## UGP2 UTP--glucose-1-phosphate uridylyltransferase in Macaca mulatta [A0A1D5QVG3]

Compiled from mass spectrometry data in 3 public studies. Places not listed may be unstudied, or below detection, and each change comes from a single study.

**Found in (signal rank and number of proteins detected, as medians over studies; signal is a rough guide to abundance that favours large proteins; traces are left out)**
liver	rank 85 of 4900 (1 study)
adrenal gland	rank 220 of 7100 (1 study)
seminal plasma	rank 150 of 1600 (1 study)
skin of back	rank 310 of 5300 (1 study)
skeletal muscle	rank 210 of 2000 (1 study)
femoral artery	rank 330 of 3500 (1 study)
aortic arch	rank 400 of 4800 (1 study)
carotid artery	rank 400 of 4500 (1 study)
facial skin	rank 360 of 3400 (1 study)
supramarginal gyrus	rank 570 of 6200 (1 study)
cecum	rank 600 of 6500 (1 study)
femoral vein	rank 470 of 3300 (1 study)
thymus	rank 680 of 6800 (1 study)
fallopian tube	rank 660 of 6400 (1 study)
uterus	rank 580 of 4800 (1 study)
hippocampus	rank 640 of 5800 (1 study)
superior temporal gyrus	rank 650 of 6000 (1 study)
frontal pole	rank 660 of 6000 (1 study)
pituitary gland	rank 730 of 7200 (1 study)
stomach	rank 710 of 6600 (1 study)
hypothalamus	rank 730 of 6100 (1 study)
spleen	rank 770 of 6400 (1 study)
kidney	rank 740 of 5900 (1 study)
ovary	rank 660 of 4400 (1 study)
duodenum	rank 780 of 5900 (1 study)
ileocecum	rank 740 of 5300 (1 study)
thyroid gland	rank 810 of 5000 (1 study)
heart	rank 710 of 3300 (1 study)
pancreas	rank 950 of 5300 (1 study)
entorhinal cortex	rank 480 of 1300 (1 study)
lung	rank 1100 of 6200 (1 study)
primary visual cortex	rank 490 of 1200 (1 study)
dorsolateral prefrontal cortex	rank 480 of 1100 (1 study)